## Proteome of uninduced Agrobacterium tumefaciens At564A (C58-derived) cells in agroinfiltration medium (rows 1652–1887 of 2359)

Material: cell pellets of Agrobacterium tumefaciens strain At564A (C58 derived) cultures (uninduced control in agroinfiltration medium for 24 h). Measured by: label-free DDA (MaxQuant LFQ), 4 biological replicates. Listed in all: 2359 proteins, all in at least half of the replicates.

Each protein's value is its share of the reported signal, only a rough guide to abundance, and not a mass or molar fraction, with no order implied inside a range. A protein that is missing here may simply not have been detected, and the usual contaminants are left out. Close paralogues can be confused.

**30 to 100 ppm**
Transcriptional regulator, TetR family (acrR) [Q7CRV7]; Anhydro-N-acetylmuramic acid kinase (anmK) [Q8UED3]; 3-dehydroquinate dehydratase 1 (aroQ1) [Q8UFR5]; tRNA threonylcarbamoyladenosine biosynthesis protein TsaE (Atu0026) [A9CKS7]; HIT domain-containing protein (Atu0097) [A9CKQ0]; ABC transporter, membrane spanning protein (Sugar/ribonucleotide) (Atu0129) [A9CKN7]; UPF0339 protein Atu0232 (Atu0232) [Q8UIR1]; Lysozyme (Atu0233) [Q7D1W5]; Oxidoreductase (Atu0238) [A9CKI7].
VOC domain-containing protein (Atu0348) [A9CKD4]; 4-hydroxyproline 2-epimerase (Atu0398) [A9CKB4]; Putative phage repressor (Atu0443) [A9CK98]; DUF1217 domain-containing protein (Atu0559) [Q7D182]; Uncharacterized protein (Atu0606) [Q7D143]; Uncharacterized protein (Atu0741) [A9CJY8]; ABC transporter, nucleotide binding/ATPase protein (Cobalt) (Atu0751) [Q7D0R9]; Bleomycin resistance protein (Atu0764) [A9CJX5]; Thiol:disulfide interchange protein DsbD N-terminal domain-containing protein (Atu0780) [A9CJW8].
Proton/glutamate transport protein (Atu0804) [Q7D0M5]; Type II toxin-antitoxin system ParD family antitoxin (Atu0827) [A9CJU6]; Mannosyltransferase (Atu0842) [Q7D0J9]; Uncharacterized protein (Atu0900) [A9CJR8]; Fe-S metabolism associated domain-containing protein (Atu0919) [A9CJQ5]; UPF0260 protein Atu0932 (Atu0932) [Q8UGV3]; Peroxiredoxin (Atu1003) [Q7D059]; VOC domain-containing protein (Atu1045) [A9CJK0]; ZinT domain-containing protein (Atu1049) [A9CJJ6].
DUF2232 domain-containing protein (Atu1089) [A9CJH9]; LPS export ABC transporter permease LptG (Atu1107) [A9CJH1]; Cell envelope integrity protein CreD (Atu1155) [Q7CZV1]; Acetyltransferase (Atu1326) [A9CJ85]; UPF0283 membrane protein Atu1356 (Atu1356) [Q8UFP1]; DUF1009 domain-containing protein (Atu1385) [A9CJ60]; Isomerase/lactonizing enzyme (Atu1406) [A9CJ44]; Transcriptional regulator, GntR family (Atu1419) [A9CJ36]; Amidohydrolase-related domain-containing protein (Atu1421) [Q7CZA3].
Arylesterase (Atu1433) [A9CJ31]; AAA family ATPase (Atu1440) [A9CJ28]; Alcohol dehydrogenase (Atu1557) [Q7CYZ8]; Methyltransferase (Atu1625) [Q7CYV0]; Core domain-containing protein (Atu1713) [A9CIQ9]; Flavin reductase like domain-containing protein (Atu1743) [A9CIP7]; CBS domain-containing protein (Atu1752) [A9CIP4]; Phosphodiester glycosidase domain-containing protein (Atu1762) [A9CIN9]; DUF192 domain-containing protein (Atu1804) [Q7CYH4].
ABC transporter, substrate binding protein (Amino acid) (Atu1838) [Q7CYE9]; Transcriptional regulator, GntR family (Atu1848) [A9CIJ5]; Transcriptional regulator (Atu1904) [Q7CY97]; C-type lysozyme inhibitor domain-containing protein (Atu1969) [Q7CY64]; Acyl-CoA hydrolase (Atu1994) [A9CIE9]; Transcriptional regulator, TetR family (Atu2020) [A9CID8]; CREG-like beta-barrel domain-containing protein (Atu2129) [A9CI98]; ABC transporter, nucleotide binding/ATPase protein (Atu2150) [A9CI89]; TetR family transcriptional regulator (Atu2214) [A9CI61].
Polyphenol oxidase (Atu2215) [A9CI60]; Lipoprotein (Atu2217) [Q7CXL3]; MaoC-like domain-containing protein (Atu2234) [Q7CXK0]; Small metal-binding protein (Atu2249) [A9CI46]; UPF0114 protein Atu2286 (Atu2286) [A9CI29]; Polysaccharide deacetylase (Atu2303) [A9CI19]; 5-hydroxyisourate hydrolase (Atu2323) [A9CI04]; Oxidoreductase (Atu2330) [Q7CXB4]; Lactoylglutathione lyase (Atu2344) [Q7CXA0].
Fimbrial protein (Atu2442) [A9CHU6]; ABC transporter, substrate binding protein (Atu2473) [A9CHS7]; Endonuclease/exonuclease/phosphatase domain-containing protein (Atu2485) [Q7CWY3]; ABC transporter, substrate binding protein (Sugar) (Atu2505) [A9CHR1]; Amino acid--[acyl-carrier-protein] ligase (Atu2573) [Q7CWR3]; Glycosyltransferase (Atu2583) [Q7CWQ4]; Transcriptional regulator, MarR family (Atu2665) [A9CHI7]; Fumarylacetoacetase-like C-terminal domain-containing protein (Atu2741) [A9CHF2]; M23ase beta-sheet core domain-containing protein (Atu2775) [Q7CW99].
L-fuconate dehydratase (Atu2811) [Q7CW73]; Short chain dehydrogenase (Atu3026) [A9CEK0]; Transcriptional regulator, MarR family (Atu3052) [Q7CRG8]; GGDEF family protein (Atu3061) [A9CEL7]; BtpA family membrane complex biogenesis protein (Atu3069) [A9CEM4]; Transcriptional regulator, LacI family (Atu3162) [Q7CRR9]; ABC transporter, substrate binding protein (Sugar) (Atu3174) [A9CET3]; ABC transporter, nucleotide binding/ATPase protein (Ribose) (Atu3200) [A9CEU7]; Xylose isomerase-like TIM barrel domain-containing protein (Atu3235) [Q7CRY6].
Lectin-like protein BA14k (Atu3295) [Q7CS37]; ABC transporter, substrate binding protein (Sugar) (Atu3352) [A9CF22]; Transcriptional regulator, LysR family (Atu3381) [A9CF41]; Two component sensor kinase (Atu3386) [A9CF44]; Putative oxidoreductase (Atu3438) [A9CF76]; ABC transporter, substrate binding protein (Sugar) (Atu3487) [A9CFA6]; Methyltransferase FkbM domain-containing protein (Atu3494) [A9CFB0]; GGDEF family protein (Atu3495) [A9CFB1]; Gamma-glutamylcyclotransferase (Atu3610) [A9CFG2].
Polyketide synthase, siderophore biosynthesis protein (Atu3672) [A9CFI6]; Putative siderophore biosynthesis protein (Atu3676) [A9CFI8]; UPF0434 protein Atu3696 (Atu3696) [Q8U9N0]; Tim44-like domain-containing protein (Atu3705) [Q7CT45]; MFS permease (Atu3741) [A9CFL2]; Regulator of CtrA degradation (Atu3742) [Q7CT72]; NfeD-like C-terminal domain-containing protein (Atu3773) [A9CFM6]; Transcriptional regulator, LysR family (Atu3810) [A9CFP7]; Uncharacterized protein (Atu3834) [A9CFR3].
Transglutaminase-like domain-containing protein (Atu3867) [Q7CTH5]; Aldo-keto reductase (Atu3877) [A9CFS4]; Dehydrogenase (Atu3964) [A9CFV5]; 2-hydroxyacid dehydrogenase (Atu4048) [Q7CTY2]; Zinc-binding dehydrogenase (Atu4087) [A9CG18]; PRC-barrel domain-containing protein (Atu4165) [A9CG63]; FAD-dependent oxidoreductase (Atu4253) [Q7CUF9]; ABC transporter, membrane spanning protein (Oligopeptide) (Atu4258) [A9CGB5]; NAD(P)-binding domain-containing protein (Atu4301) [A9CGE2].
Uncharacterized protein (Atu4365) [Q7CUR6]; Cupin type-2 domain-containing protein (Atu4368) [Q7CUR9]; Oxidoreductase /dehydrogenase protein (Atu4375) [A9CGI9]; Short-chain dehydrogenase (Atu4383) [A9CGJ4]; Ferrienterobactin-like protein (Atu4400) [A9CGK7]; NnrS family protein (Atu4404) [A9CGL1]; ABC transporter, nucleotide binding/ATPase protein (Spermidine/putrescine) (Atu4424) [A9CGM3]; ABC transporter, membrane spanning protein (Atu4488) [A9CGQ8]; Transcriptional regulator, RpiR family (Atu4514) [Q7CV54].
ABM domain-containing protein (Atu4528) [A9CGS9]; 2-keto-4-pentenoate hydratase (Atu4592) [Q7CVC6]; ABC transporter, nucleotide binding/ATPase protein (Atu4667) [Q7CVJ5]; Acyloxyacyl hydrolase (Atu4669) [Q7CVJ7]; Trans-3-hydroxy-L-proline dehydratase (Atu4684) [A9CH01]; ABC transporter, substrate binding protein (Amino acid) (Atu4687) [Q7CVL1]; Transcriptional regulator, GntR family (Atu4702) [A9CH08]; Fimbrial chaperone (Atu4732) [A9CH21]; Methyl-accepting chemotaxis protein (Atu4736) [Q7CVQ6].
Flavin-containing monooxygenase (Atu4739) [Q7CVQ8]; ABC transporter, substrate binding protein (Sugar) (Atu4842) [Q7CW05]; NADP-dependent aldehyde dehydrogenase (Atu4849) [Q7CW12]; Nucleotidyltransferase (Atu4856) [Q7CW19]; Nucleotidyl transferase AbiEii/AbiGii toxin family protein (Atu5044) [Q7D419]; Transcriptional regulator, LysR family (Atu5195) [A9CLL0]; Transcriptional regulator, DeoR family (Atu5243) [Q7D3J6]; Beta-lactamase-related domain-containing protein (Atu5258) [Q7D3I1]; Permease component of C4 dicarboxylate transporter (Atu5269) [A9CLG4].
PepSY domain-containing protein (Atu5288) [A9CLE9]; Opine/octopine dehydrogenase (Atu5418) [A9CL83]; ABC transporter, nucleotide binding/ATPase protein (Atu5462) [A9CL59]; Transcriptional regulator, IclR family/regucalcin (Atu5464) [Q7D306]; Uncharacterized protein (Atu5494) [Q7D2Y1]; VOC domain-containing protein (Atu5544) [A9CL21]; DUF6867 domain-containing protein (Atu8177) [Q8U542]; 2-oxoisovalerate dehydrogenase beta subunit (bkdA2) [A9CF98]; Catalase (catE) [Q7D2Y4].
Methyl-accepting chemotaxis protein (cheD) [Q7CWM2]; Pantothenate kinase (coaA) [Q8UJ92]; Precorrin-3B C17-methyltransferase (cobJ) [A9CHC5]; Cob(I)yrinic acid a,c-diamide adenosyltransferase (cobO) [Q7CW77]; Cytochrome c oxidase subunit 1 (coxA) [Q8U5I4]; Component of type IV pilus (ctpD) [A9CKJ5]; Cytochrome c2 (cy2) [A9CGJ2]; Putative adenylate cyclase (cyaA) [A9CFY3]; Cytochrome c-type synthesis protein (cycK) [A9CJM9].
Sulfate/thiosulfate import ATP-binding protein CysA 2 (cysA2) [Q8UA73]; Transcriptional repressor, LacI family (cytR) [A9CGI7]; Penicillin-binding protein dacf (dacF) [Q7CSY9]; Thymidine phosphorylase (deoA) [Q8UJ08]; 2-dehydro-3-deoxygalactonate kinase (dgoK) [Q7D0W1]; Molecular chaperone, DnaJ family (djlA) [Q7CXV1]; DNA polymerase III subunit epsilon (dnaQ) [A9CKU0]; tRNA-dihydrouridine(20/20a) synthase (dusA) [A9CIZ5]; Two component sensor kinase (envZ) [A9CI63].
UDP-hexose transferase (exoM) [A9CG02]; 6-carboxy-5,6,7,8-tetrahydropterin synthase (exsC) [A9CF17]; Sulfur carrier protein FdhD (fdhD) [Q8UC79]; Short-chain alcohol dehydrogenase (fixR) [A9CEZ5]; Flagellar M-ring protein (fliF) [Q7D1A2]; Flagellar biosynthetic protein FliP (fliP) [Q44344]; ABC transporter, membrane spanning protein (Sugar) (frcC) [A9CKR6]; Two component sensor kinase (fsrR) [Q7CY51]; Formyl-methanofuran dehydrogenase (fwdC) [A9CG93].
D-galactarate dehydratase (garD) [Q8U525]; Uroporphyrinogen III synthase HEM4 (hem4) [A9CHJ2]; Gluconate 5-dehydrogenase (idnO) [A9CG17]; Nitrogen fixation protein (impE) [Q7CUP0]; Transcriptional regulator (kdgR) [A9CGQ1]; Octanoyltransferase (lipB) [Q8UF44]; L-lactate dehydrogenase (lldA) [A9CFS2]; Tetraacyldisaccharide 4'-kinase (lpxK) [Q8UHI5]; Beta-mannosidase (manA) [Q7CZ23].
3-methylcrotonoyl-CoA carboxylase beta subunit (mccB) [Q7CSK4]; Penicillin-insensitive murein endopeptidase (mepA) [A9CKL5]; Transcriptional regulator MraZ (mraZ) [P58768]; Lipid A biosynthesis lauroyl acyltransferase (msbB) [A9CIW2]; Mannitol 2-dehydrogenase (mtlK) [Q7CUZ9]; Glutamate racemase (murI) [Q8UE93]; DNA mismatch repair protein MutL (mutL) [Q8UHI3]; A/G-specific adenine glycosylase (mutY) [A9CJV7]; Probable lipid II flippase MurJ (mviN) [Q7D1M9].
Transcriptional regulator, LysR family (nac) [Q7CUI4]; N-acetylglucosamine-6-phosphate deacetylase (nagA) [A9CHK9]; Periplasmic nitrate reductase, electron transfer subunit (napB) [A9CGL5]; Cytochrome c-type protein (napC) [A9CGL6]; NADH dehydrogenase (ndh) [Q7CY19]; ABC transporter, nucleotide binding/ATPase protein (nrt) [A9CK06]; Two component response regulator (nwsB) [A9CJG9]; Penicillin-binding protein (pbpC) [A9CKP7]; Transcriptional regulator, GntR family (pdhR) [A9CLQ1].
5-methylthioadenosine/S-adenosylhomocysteine nucleosidase (pfs) [A9CKG2]; NAD(P) transhydrogenase subunit beta (pntB) [A9CHR4]; Lysyl-tRNA synthetase (poxA) [Q7CWS8]; Transcriptional regulator, LysR family (ptxR) [Q7CRV3]; Phosphoribosylglycinamide formyltransferase (purN) [Q7CZW4]; 7-cyano-7-deazaguanine synthase (queC) [Q8UAM7]; Holliday junction branch migration complex subunit RuvA (ruvA) [Q8U9K5]; L-seryl-tRNA(Ser) selenium transferase (selA) [A9CEY1]; Protein SlyX homolog (slyX) [Q8UJ19].
Sulfoquinovose monooxygenase (smoC) [A9CEY7]; Transcriptional regulator, LacI family (thuR) [Q7CS72]; Transketolase (tkt) [A9CIH0]; Uncharacterized protein (tolA) [A9CFK2]; tRNA pseudouridine synthase A (truA) [Q8UIC9]; tRNA N6-adenosine threonylcarbamoyltransferase (tsaD) [Q8UC47]; tRNA-cytidine(32) 2-sulfurtransferase (ttcA) [Q7CYD2]; sn-glycerol-3-phosphate-binding periplasmic protein UgpB (ugpB) [Q8UB32]; Endoribonuclease YbeY (ybeY) [Q8UID9].
Inner membrane-spanning protein YciB (yciB) [Q8UC06].

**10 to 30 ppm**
Holo-[acyl-carrier-protein] synthase (acpS) [Q8UGK4]; ABC transporter, substrate binding protein (Iron) (afuA) [Q7CVV2]; Secretion protein (Atu1087) [Q7D003]; Permease (Atu1142) [A9CJG1]; MutT like protein (Atu1834) [A9CIK3]; Two component response regulator (Atu1989) [Q7CY46]; ABC transporter, substrate binding protein (Atu2014) [A9CIE2]; Calcineurin-like phosphoesterase domain-containing protein (Atu2263) [A9CI40]; Uncharacterized protein (Atu3092) [Q7CRK6]; Transcriptional regulator, GntR family (Atu3226) [A9CEW2]; ABC transporter, nucleotide binding/ATPase protein (Sugar) (Atu3895) [A9CFT5]; Putative aldose epimerase (Atu4083) [A9CG15]; RNA polymerase sigma factor (Atu4160) [A9CG61]; Transcriptional regulator, MarR family (Atu5273) [A9CLG0]; ABC transporter, membrane spanning protein (Iron(III) dicitrate) (fecB) [Q7CT32]; Uncharacterized protein (fxsA) [A9CKT9]; tRNA-specific 2-thiouridylase MnmA (mnmA) [Q8U9M5]; Flagellar motor protein (motB) [Q7CT75]; Propionyl-coenzyme A carboxylase, alpha polypeptide (pccA) [Q7CSU4].